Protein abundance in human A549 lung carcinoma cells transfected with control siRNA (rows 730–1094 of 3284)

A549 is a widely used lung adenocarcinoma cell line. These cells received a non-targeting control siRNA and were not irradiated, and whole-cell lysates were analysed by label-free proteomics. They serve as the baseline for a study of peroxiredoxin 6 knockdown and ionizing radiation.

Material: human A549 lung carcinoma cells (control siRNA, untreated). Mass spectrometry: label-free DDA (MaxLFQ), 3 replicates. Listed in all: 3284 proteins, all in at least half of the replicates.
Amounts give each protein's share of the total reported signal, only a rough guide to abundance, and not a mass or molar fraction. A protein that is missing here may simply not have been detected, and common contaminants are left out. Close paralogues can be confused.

EIF3F (Eukaryotic translation initiation factor 3 subunit F): 200 ppm; KIF5B (Kinesin-1 heavy chain): 200 ppm; NUDC (Nuclear migration protein nudC): 200 ppm; SAR1A (Small COPII coat GTPase SAR1A): 200 ppm; GNAI2 (Guanine nucleotide-binding protein G(i) subunit alpha-2): 200 ppm; EIF4A3 (Eukaryotic initiation factor 4A-III): 200 ppm; CMPK1 (UMP-CMP kinase): 200 ppm; PFDN2 (Prefoldin subunit 2): 200 ppm; FLOT1 (Flotillin-1): 200 ppm; UBXN1 (UBX domain-containing protein 1): 200 ppm; HSPA2 (Heat shock-related 70 kDa protein 2): 200 ppm; TMEM109 (Voltage-gated monoatomic cation channel TMEM109): 200 ppm; RPA3 (Replication protein A 14 kDa subunit): 200 ppm; NAXE (NAD(P)H-hydrate epimerase): 200 ppm; XRN2 (5'-3' exoribonuclease 2): 200 ppm; GFPT1 (Glutamine--fructose-6-phosphate aminotransferase [isomerizing] 1): 200 ppm; SLC2A1 (Solute carrier family 2, facilitated glucose transporter member 1): 200 ppm; ATP5F1D (ATP synthase F(1) complex subunit delta, mitochondrial): 190 ppm; AK2 (Adenylate kinase 2, mitochondrial): 190 ppm.
KTN1 (Kinectin): 190 ppm; ANXA11 (Annexin A11): 190 ppm; RAB2A (Ras-related protein Rab-2A): 190 ppm; QARS1 (Glutamine--tRNA ligase): 190 ppm; SCO1 (Protein SCO1 homolog, mitochondrial): 190 ppm; NUDT5 (ADP-sugar pyrophosphatase): 190 ppm; TOMM40 (Mitochondrial import receptor subunit TOM40 homolog): 190 ppm; SF3B3 (Splicing factor 3B subunit 3): 190 ppm; XPO1 (Exportin-1): 190 ppm; BCAP31 (B-cell receptor-associated protein 31): 190 ppm; PPP1CB (Serine/threonine-protein phosphatase PP1-beta catalytic subunit): 190 ppm; ETF1 (Eukaryotic peptide chain release factor subunit 1): 190 ppm; ATP5MG (ATP synthase F(0) complex subunit g, mitochondrial): 190 ppm; ACTR2 (Actin-related protein 2): 190 ppm; EIF3H (Eukaryotic translation initiation factor 3 subunit H): 190 ppm; VPS35 (Vacuolar protein sorting-associated protein 35): 190 ppm; ARL6IP1 (ADP-ribosylation factor-like protein 6-interacting protein 1): 190 ppm; TTN (Titin): 190 ppm; PIR (Pirin): 190 ppm.
PSME2 (Proteasome activator complex subunit 2): 190 ppm; ACAT1 (Acetyl-CoA acetyltransferase, mitochondrial): 190 ppm; PDCD6 (Programmed cell death protein 6): 190 ppm; HGD (Homogentisate 1,2-dioxygenase): 190 ppm; MESD (LRP chaperone MESD): 190 ppm; TMX1 (Thioredoxin-related transmembrane protein 1): 190 ppm; SHMT2 (Serine hydroxymethyltransferase, mitochondrial): 190 ppm; NDUFS1 (NADH-ubiquinone oxidoreductase 75 kDa subunit, mitochondrial): 190 ppm; PSMB2 (Proteasome subunit beta type-2): 190 ppm; PSMB6 (Proteasome subunit beta type-6): 190 ppm; DNM1 (Dynamin-1): 190 ppm; ADSS2 (Adenylosuccinate synthetase isozyme 2): 190 ppm; PEPD (Xaa-Pro dipeptidase): 190 ppm; HMGN1 (Non-histone chromosomal protein HMG-14): 190 ppm; AIFM1 (Apoptosis-inducing factor 1, mitochondrial): 190 ppm; ATP5ME (ATP synthase F(0) complex subunit e, mitochondrial): 190 ppm; DIABLO (Diablo IAP-binding mitochondrial protein): 190 ppm; AP2B1 (AP-2 complex subunit beta): 190 ppm; DPY30 (Protein dpy-30 homolog): 190 ppm.
NDUFAB1 (Acyl carrier protein, mitochondrial): 190 ppm; SMC4 (Structural maintenance of chromosomes protein 4): 190 ppm; ILKAP (Integrin-linked kinase-associated serine/threonine phosphatase 2C): 190 ppm; ATP1B3 (Sodium/potassium-transporting ATPase subunit beta-3): 180 ppm; RAB14 (Ras-related protein Rab-14): 180 ppm; SUGT1 (Protein SGT1 homolog): 180 ppm; PSMC5 (26S proteasome regulatory subunit 8): 180 ppm; MCM2 (DNA replication licensing factor MCM2): 180 ppm; SMS (Spermine synthase): 180 ppm; ACADVL (Very long-chain specific acyl-CoA dehydrogenase, mitochondrial): 180 ppm; MTDH (Protein LYRIC): 180 ppm; NAMPT (Nicotinamide phosphoribosyltransferase): 180 ppm; ABCE1 (ATP-binding cassette sub-family E member 1): 180 ppm; CPNE3 (Copine-3): 180 ppm; ARCN1 (Coatomer subunit delta): 180 ppm; NOP2 (28S rRNA (cytosine(4447)-C(5))-methyltransferase): 180 ppm; RAB31 (Ras-related protein Rab-31): 180 ppm; EEF1A2 (Elongation factor 1-alpha 2): 180 ppm; PDLIM5 (PDZ and LIM domain protein 5): 180 ppm.
PGLS (6-phosphogluconolactonase): 180 ppm; RIF1 (Telomere-associated protein RIF1): 180 ppm; EIF3C (Eukaryotic translation initiation factor 3 subunit C): 180 ppm; MARS1 (Methionine--tRNA ligase, cytoplasmic): 180 ppm; DCTN2 (Dynactin subunit 2): 180 ppm; CISD2 (CDGSH iron-sulfur domain-containing protein 2): 180 ppm; RAP1B (Ras-related protein Rap-1b): 180 ppm; AIMP1 (Aminoacyl tRNA synthase complex-interacting multifunctional protein 1): 180 ppm; SSR1 (Translocon-associated protein subunit alpha): 180 ppm; HMGB2 (High mobility group protein B2): 180 ppm; CTNNA1 (Catenin alpha-1): 180 ppm; PDHB (Pyruvate dehydrogenase E1 component subunit beta, mitochondrial): 180 ppm; SF3B1 (Splicing factor 3B subunit 1): 180 ppm; PFDN6 (Prefoldin subunit 6): 180 ppm; SNRPA (U1 small nuclear ribonucleoprotein A): 180 ppm; PHPT1 (14 kDa phosphohistidine phosphatase): 180 ppm; EFHD2 (EF-hand domain-containing protein D2): 180 ppm; PPP1R14B (Protein phosphatase 1 regulatory subunit 14B): 180 ppm; HSD17B4 (Peroxisomal multifunctional enzyme type 2): 180 ppm.
SLC25A11 (Mitochondrial 2-oxoglutarate/malate carrier protein): 180 ppm; EIF1AX (Eukaryotic translation initiation factor 1A, X-chromosomal): 180 ppm; AKR1A1 (Aldo-keto reductase family 1 member A1): 180 ppm; RHOC (Rho-related GTP-binding protein RhoC): 180 ppm; SERPINB6 (Serpin B6): 170 ppm; MANF (Mesencephalic astrocyte-derived neurotrophic factor): 170 ppm; USP14 (Ubiquitin carboxyl-terminal hydrolase 14): 170 ppm; ZFYVE19 (Abscission/NoCut checkpoint regulator): 170 ppm; NUCKS1 (Nuclear ubiquitous casein and cyclin-dependent kinase substrate 1): 170 ppm; DDX46 (Probable ATP-dependent RNA helicase DDX46): 170 ppm; SFXN1 (Sideroflexin-1): 170 ppm; TOMM22 (Mitochondrial import receptor subunit TOM22 homolog): 170 ppm; HINT2 (Adenosine 5'-monophosphoramidase HINT2): 170 ppm; RBM8A (RNA-binding protein 8A): 170 ppm; CBX5 (Chromobox protein homolog 5): 170 ppm; MCM7 (DNA replication licensing factor MCM7): 170 ppm; SSRP1 (FACT complex subunit SSRP1): 170 ppm; HSD17B10 (3-hydroxyacyl-CoA dehydrogenase type-2): 170 ppm; RPN2 (Dolichyl-diphosphooligosaccharide--protein glycosyltransferase subunit 2): 170 ppm.
PPM1G (Protein phosphatase 1G): 170 ppm; ACO2 (Aconitate hydratase, mitochondrial): 170 ppm; SRSF10 (Serine/arginine-rich splicing factor 10): 170 ppm; LARS1 (Leucine--tRNA ligase, cytoplasmic): 170 ppm; TXNL1 (Thioredoxin-like protein 1): 170 ppm; WARS1 (Tryptophan--tRNA ligase, cytoplasmic): 170 ppm; TRAP1 (Heat shock protein 75 kDa, mitochondrial): 170 ppm; OGT (UDP-N-acetylglucosamine--peptide N-acetylglucosaminyltransferase 110 kDa subunit): 170 ppm; FARSB (Phenylalanine--tRNA ligase beta subunit): 170 ppm; PSMD10 (26S proteasome non-ATPase regulatory subunit 10): 170 ppm; CRYZ (Quinone oxidoreductase): 170 ppm; SARNP (SAP domain-containing ribonucleoprotein): 170 ppm; UBA2 (SUMO-activating enzyme subunit 2): 170 ppm; EIF4G2 (Eukaryotic translation initiation factor 4 gamma 2): 170 ppm; SEC22B (Vesicle-trafficking protein SEC22b): 170 ppm; EIF3D (Eukaryotic translation initiation factor 3 subunit D): 170 ppm; PKN1 (Serine/threonine-protein kinase N1): 170 ppm; RBM4 (RNA-binding protein 4): 170 ppm; PSMF1 (Proteasome inhibitor PI31 subunit): 170 ppm.
HPGD (15-hydroxyprostaglandin dehydrogenase [NAD(+)]): 170 ppm; ADRM1 (Proteasomal ubiquitin receptor ADRM1): 170 ppm; ANXA7 (Annexin A7): 170 ppm; SCARB1 (Scavenger receptor class B member 1): 170 ppm; TUBB6 (Tubulin beta-6 chain): 170 ppm; PARP1 (Poly [ADP-ribose] polymerase 1): 160 ppm; CTPS1 (CTP synthase 1): 160 ppm; EPB41L1 (Band 4.1-like protein 1): 160 ppm; ARF5 (ADP-ribosylation factor 5): 160 ppm; IL18 (Interleukin-18): 160 ppm; DDX1 (ATP-dependent RNA helicase DDX1): 160 ppm; CSNK2B (Casein kinase II subunit beta): 160 ppm; CLINT1 (Clathrin interactor 1): 160 ppm; ARHGAP1 (Rho GTPase-activating protein 1): 160 ppm; DEK (Protein DEK): 160 ppm; SCRN1 (Secernin-1): 160 ppm; MARCKSL1 (MARCKS-related protein): 160 ppm; TPD52 (Tumor protein D52): 160 ppm; TMT1B (Thiol S-methyltransferase TMT1B): 160 ppm.
PABPN1 (Polyadenylate-binding protein 2): 160 ppm; EIF2S2 (Eukaryotic translation initiation factor 2 subunit 2): 160 ppm; TECR (Very-long-chain enoyl-CoA reductase): 160 ppm; ITGA3 (Integrin alpha-3): 160 ppm; TAX1BP3 (Tax1-binding protein 3): 160 ppm; MYBBP1A (Myb-binding protein 1A): 160 ppm; CSNK2A1 (Casein kinase II subunit alpha): 160 ppm; LAMTOR5 (Ragulator complex protein LAMTOR5): 160 ppm; MAP2K1 (Dual specificity mitogen-activated protein kinase kinase 1): 160 ppm; POLA1 (DNA polymerase alpha catalytic subunit): 160 ppm; DDX19A (ATP-dependent RNA helicase DDX19A): 160 ppm; COMT (Catechol O-methyltransferase): 160 ppm; ATP1B1 (Sodium/potassium-transporting ATPase subunit beta-1): 160 ppm; ATOX1 (Copper transport protein ATOX1): 160 ppm; NDUFC2 (NADH dehydrogenase [ubiquinone] 1 subunit C2): 160 ppm; CTNND1 (Catenin delta-1): 160 ppm; HARS1 (Histidine--tRNA ligase, cytoplasmic): 160 ppm; ERO1A (ERO1-like protein alpha): 160 ppm; ESD (S-formylglutathione hydrolase): 160 ppm.
ATP5MK (ATP synthase F(0) complex subunit k, mitochondrial): 160 ppm; TRA2B (Transformer-2 protein homolog beta): 160 ppm; TMEM43 (Transmembrane protein 43): 160 ppm; SUMO1 (Small ubiquitin-related modifier 1): 160 ppm; ITPA (Inosine triphosphate pyrophosphatase): 160 ppm; DYNLRB1 (Dynein light chain roadblock-type 1): 150 ppm; IARS1 (Isoleucine--tRNA ligase, cytoplasmic): 150 ppm; UBE2I (SUMO-conjugating enzyme UBC9): 150 ppm; IPO7 (Importin-7): 150 ppm; FDFT1 (Squalene synthase): 150 ppm; YARS1 (Tyrosine--tRNA ligase, cytoplasmic): 150 ppm; DTYMK (Thymidylate kinase): 150 ppm; PSMD3 (26S proteasome non-ATPase regulatory subunit 3): 150 ppm; RAB1B (Ras-related protein Rab-1B): 150 ppm; PFDN1 (Prefoldin subunit 1): 150 ppm; PSMD12 (26S proteasome non-ATPase regulatory subunit 12): 150 ppm; DNAJC7 (DnaJ homolog subfamily C member 7): 150 ppm; HMGCS1 (Hydroxymethylglutaryl-CoA synthase, cytoplasmic): 150 ppm; TFAM (Transcription factor A, mitochondrial): 150 ppm.
UQCRQ (Cytochrome b-c1 complex subunit 8): 150 ppm; ACO1 (Cytoplasmic aconitate hydratase): 150 ppm; RCC2 (Protein RCC2): 150 ppm; PFDN5 (Prefoldin subunit 5): 150 ppm; SEPTIN6 (Septin-6): 150 ppm; API5 (Apoptosis inhibitor 5): 150 ppm; MCM3 (DNA replication licensing factor MCM3): 150 ppm; PEA15 (Astrocytic phosphoprotein PEA-15): 150 ppm; DDX6 (Probable ATP-dependent RNA helicase DDX6): 150 ppm; TMED9 (Transmembrane emp24 domain-containing protein 9): 150 ppm; PCNP (PEST proteolytic signal-containing nuclear protein): 150 ppm; NOP58 (Nucleolar protein 58): 150 ppm; TIMM13 (Mitochondrial import inner membrane translocase subunit Tim13): 150 ppm; CDV3 (Protein CDV3 homolog): 150 ppm; GTF2I (General transcription factor II-I): 150 ppm; SAE1 (SUMO-activating enzyme subunit 1): 150 ppm; ARPC2 (Actin-related protein 2/3 complex subunit 2): 150 ppm; ME1 (NADP-dependent malic enzyme): 150 ppm; NDUFA13 (NADH dehydrogenase [ubiquinone] 1 alpha subcomplex subunit 13): 150 ppm.
SNX1 (Sorting nexin-1): 150 ppm; TWF1 (Twinfilin-1): 150 ppm; DNAJB11 (DnaJ homolog subfamily B member 11): 150 ppm; PMM2 (Phosphomannomutase 2): 150 ppm; DCTN1 (Dynactin subunit 1): 150 ppm; COPA (Coatomer subunit alpha): 150 ppm; COPB1 (Coatomer subunit beta): 150 ppm; UGGT1 (UDP-glucose:glycoprotein glucosyltransferase 1): 150 ppm; RNPEP (Aminopeptidase B): 150 ppm; SARS1 (Serine--tRNA ligase, cytoplasmic): 150 ppm; TUBA3C (Tubulin alpha-3C chain): 140 ppm; NOLC1 (Nucleolar and coiled-body phosphoprotein 1): 140 ppm; ALDH7A1 (Alpha-aminoadipic semialdehyde dehydrogenase): 140 ppm; GALK1 (Galactokinase): 140 ppm; PSMD13 (26S proteasome non-ATPase regulatory subunit 13): 140 ppm; ERP44 (Endoplasmic reticulum resident protein 44): 140 ppm; ABCF2 (ATP-binding cassette sub-family F member 2): 140 ppm; TARDBP (TAR DNA-binding protein 43): 140 ppm; PRPF8 (Pre-mRNA-processing-splicing factor 8): 140 ppm.
CFL2 (Cofilin-2): 140 ppm; UBA6 (Ubiquitin-like modifier-activating enzyme 6): 140 ppm; ALDH18A1 (Delta-1-pyrroline-5-carboxylate synthase): 140 ppm; TMED2 (Transmembrane emp24 domain-containing protein 2): 140 ppm; VDAC3 (Non-selective voltage-gated ion channel VDAC3): 140 ppm; GARS1 (Glycine--tRNA ligase): 140 ppm; LMAN1 (Protein ERGIC-53): 140 ppm; VASP (Vasodilator-stimulated phosphoprotein): 140 ppm; GCLM (Glutamate--cysteine ligase regulatory subunit): 140 ppm; PSMB5 (Proteasome subunit beta type-5): 140 ppm; SRRM2 (Serine/arginine repetitive matrix protein 2): 140 ppm; ENY2 (Transcription and mRNA export factor ENY2): 140 ppm; NUDT21 (Cleavage and polyadenylation specificity factor subunit 5): 140 ppm; BCLAF1 (Bcl-2-associated transcription factor 1): 140 ppm; RANBP2 (E3 SUMO-protein ligase RanBP2): 140 ppm; STAT3 (Signal transducer and activator of transcription 3): 140 ppm; GCN1 (Stalled ribosome sensor GCN1): 140 ppm; RNPS1 (RNA-binding protein with serine-rich domain 1): 140 ppm; ARL8B (ADP-ribosylation factor-like protein 8B): 140 ppm.
GNG12 (Guanine nucleotide-binding protein G(I)/G(S)/G(O) subunit gamma-12): 140 ppm; ACIN1 (Apoptotic chromatin condensation inducer in the nucleus): 140 ppm; RRM1 (Ribonucleoside-diphosphate reductase large subunit): 140 ppm; ATP5PB (ATP synthase peripheral stalk subunit b, mitochondrial): 140 ppm; EIF5 (Eukaryotic translation initiation factor 5): 140 ppm; EIF3M (Eukaryotic translation initiation factor 3 subunit M): 140 ppm; FTL (Ferritin light chain): 140 ppm; RIC8A (Chaperone Ric-8A): 140 ppm; ELAVL1 (ELAV-like protein 1): 140 ppm; HSP90AB4P (Putative heat shock protein HSP 90-beta 4): 140 ppm; BUB3 (Mitotic checkpoint protein BUB3): 140 ppm; BZW1 (eIF5-mimic protein 2): 140 ppm; PIN1 (Peptidyl-prolyl cis-trans isomerase NIMA-interacting 1): 140 ppm; PDLIM7 (PDZ and LIM domain protein 7): 140 ppm; SQOR (Sulfide:quinone oxidoreductase, mitochondrial): 140 ppm; SH3BGRL (Adapter SH3BGRL): 140 ppm; SDCBP (Syntenin-1): 140 ppm; NSUN2 (RNA cytosine C(5)-methyltransferase NSUN2): 140 ppm; LIN7C (Protein lin-7 homolog C): 140 ppm.
SEC13 (Protein SEC13 homolog): 140 ppm; KPNA6 (Importin subunit alpha-7): 140 ppm; SEC61B (Protein transport protein Sec61 subunit beta): 140 ppm; DLST (Dihydrolipoyllysine-residue succinyltransferase component of 2-oxoglutarate dehydrogenase complex, mitochondrial): 140 ppm; PYGL (Glycogen phosphorylase, liver form): 140 ppm; TMEM205 (Transmembrane protein 205): 140 ppm; MCM5 (DNA replication licensing factor MCM5): 140 ppm; RTRAF (RNA transcription, translation and transport factor protein): 140 ppm; CDK1 (Cyclin-dependent kinase 1): 140 ppm; PTRH2 (Peptidyl-tRNA hydrolase 2, mitochondrial): 140 ppm; ATP5MF (ATP synthase F(0) complex subunit f, mitochondrial): 130 ppm; MCM6 (DNA replication licensing factor MCM6): 130 ppm; TCEA1 (Transcription elongation factor A protein 1): 130 ppm; NDUFB9 (NADH dehydrogenase [ubiquinone] 1 beta subcomplex subunit 9): 130 ppm; UBQLN1 (Ubiquilin-1): 130 ppm; CYB5R3 (NADH-cytochrome b5 reductase 3): 130 ppm; TM9SF2 (Transmembrane 9 superfamily member 2): 130 ppm; DNAJC9 (DnaJ homolog subfamily C member 9): 130 ppm; IDH2 (Isocitrate dehydrogenase [NADP], mitochondrial): 130 ppm.
EIF3J (Eukaryotic translation initiation factor 3 subunit J): 130 ppm; GEMIN5 (Gem-associated protein 5): 130 ppm; SUCLG1 (Succinate--CoA ligase [ADP/GDP-forming] subunit alpha, mitochondrial): 130 ppm; MSH6 (DNA mismatch repair protein Msh6): 130 ppm; TWF2 (Twinfilin-2): 130 ppm; ECI1 (Enoyl-CoA delta isomerase 1, mitochondrial): 130 ppm; MGST3 (Glutathione S-transferase 3, mitochondrial): 130 ppm; ARL3 (ADP-ribosylation factor-like protein 3): 130 ppm; HLA-A (HLA class I histocompatibility antigen, A alpha chain): 130 ppm; EIF5B (Eukaryotic translation initiation factor 5B): 130 ppm; NDUFA8 (NADH dehydrogenase [ubiquinone] 1 alpha subcomplex subunit 8): 130 ppm; SNRPA1 (U2 small nuclear ribonucleoprotein A'): 130 ppm; FXR1 (RNA-binding protein FXR1): 130 ppm; NDUFB10 (NADH dehydrogenase [ubiquinone] 1 beta subcomplex subunit 10): 130 ppm; GMPS (GMP synthase [glutamine-hydrolyzing]): 130 ppm; ANXA6 (Annexin A6): 130 ppm; HSPBP1 (Hsp70-binding protein 1): 130 ppm; JUP (Junction plakoglobin): 130 ppm; VBP1 (Prefoldin subunit 3): 130 ppm.
CIAPIN1 (Anamorsin): 130 ppm; UBE2V1 (Ubiquitin-conjugating enzyme E2 variant 1): 130 ppm; CSDE1 (Cold shock domain-containing protein E1): 130 ppm; NPTN (Neuroplastin): 130 ppm; HYOU1 (Hypoxia up-regulated protein 1): 130 ppm; TOP1 (DNA topoisomerase 1): 130 ppm; NSF (Vesicle-fusing ATPase): 130 ppm; YWHAH (14-3-3 protein eta): 130 ppm; TPR (Nucleoprotein TPR): 130 ppm; CD63 (CD63 antigen): 130 ppm; GORASP2 (Golgi reassembly-stacking protein 2): 130 ppm; CNTN1 (Contactin-1): 130 ppm; DYNC1I2 (Cytoplasmic dynein 1 intermediate chain 2): 130 ppm; EEF1E1 (Eukaryotic translation elongation factor 1 epsilon-1): 130 ppm; COA3 (Cytochrome c oxidase assembly factor 3 homolog, mitochondrial): 130 ppm; SERF2 (Small EDRK-rich factor 2): 130 ppm; GALNT2 (Polypeptide N-acetylgalactosaminyltransferase 2): 130 ppm; GABARAP (Gamma-aminobutyric acid receptor-associated protein): 130 ppm; THRAP3 (Thyroid hormone receptor-associated protein 3): 130 ppm.
NDUFA5 (NADH dehydrogenase [ubiquinone] 1 alpha subcomplex subunit 5): 130 ppm; AIMP2 (Aminoacyl tRNA synthase complex-interacting multifunctional protein 2): 130 ppm; PACSIN2 (Protein kinase C and casein kinase substrate in neurons protein 2): 130 ppm; UPF1 (Regulator of nonsense transcripts 1): 130 ppm; DHFR (Dihydrofolate reductase): 130 ppm; BAG3 (BAG family molecular chaperone regulator 3): 130 ppm; ABCC1 (Multidrug resistance-associated protein 1): 130 ppm; GBA1 (Lysosomal acid glucosylceramidase): 120 ppm; CCAR2 (Cell cycle and apoptosis regulator protein 2): 120 ppm; VARS1 (Valine--tRNA ligase): 120 ppm; PTRHD1 (Putative peptidyl-tRNA hydrolase PTRHD1): 120 ppm; VAPB (Vesicle-associated membrane protein-associated protein B/C): 120 ppm; HACD3 (Very-long-chain (3R)-3-hydroxyacyl-CoA dehydratase 3): 120 ppm; NDUFS2 (NADH dehydrogenase [ubiquinone] iron-sulfur protein 2, mitochondrial): 120 ppm; PITRM1 (Presequence protease, mitochondrial): 120 ppm; IPO4 (Importin-4): 120 ppm; M6PR (Cation-dependent mannose-6-phosphate receptor): 120 ppm; RTCB (RNA-splicing ligase RtcB homolog): 120 ppm; TOP2A (DNA topoisomerase 2-alpha): 120 ppm.
G3BP2 (Ras GTPase-activating protein-binding protein 2): 120 ppm; NANS (N-acetylneuraminate-9-phosphate synthase): 120 ppm; GLRX (Glutaredoxin-1): 120 ppm; UBE2Z (Ubiquitin-conjugating enzyme E2 Z): 120 ppm; TCOF1 (Treacle protein): 120 ppm; SPCS2 (Signal peptidase complex subunit 2): 120 ppm; LONP1 (Lon protease homolog, mitochondrial): 120 ppm; PHF23 (PHD finger protein 23): 120 ppm; BLVRA (Biliverdin reductase A): 120 ppm; MAPK1 (Mitogen-activated protein kinase 1): 120 ppm; MISP (Mitotic interactor and substrate of PLK1): 120 ppm; IDH3A (Isocitrate dehydrogenase [NAD] subunit alpha, mitochondrial): 120 ppm; TXNDC12 (Thioredoxin domain-containing protein 12): 120 ppm; ARPP19 (cAMP-regulated phosphoprotein 19): 120 ppm; CHMP2A (Charged multivesicular body protein 2a): 120 ppm; SMARCA1 (SWI/SNF-related matrix-associated actin-dependent regulator of chromatin subfamily A member 1): 120 ppm; SNX12 (Sorting nexin-12): 120 ppm; MYG1 (MYG1 exonuclease): 120 ppm; PAK2 (Serine/threonine-protein kinase PAK 2): 120 ppm.
MYO1C (Unconventional myosin-Ic): 120 ppm; RAB21 (Ras-related protein Rab-21): 120 ppm; CA12 (Carbonic anhydrase 12): 120 ppm; PRPS2 (Ribose-phosphate pyrophosphokinase 2): 120 ppm.